**Os02g0208100, ADP,ATP carrier protein in Oryza sativa**

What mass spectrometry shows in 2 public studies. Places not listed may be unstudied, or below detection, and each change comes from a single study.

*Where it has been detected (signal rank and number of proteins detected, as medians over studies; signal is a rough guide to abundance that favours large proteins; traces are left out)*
seedling	no. 900 of 4200 (1 study)
shoot	no. 2300 of 4300 (1 study)
shoot (Oryza sativa with Rhizoctonia solani)	no. 2500 of 4300 (1 study)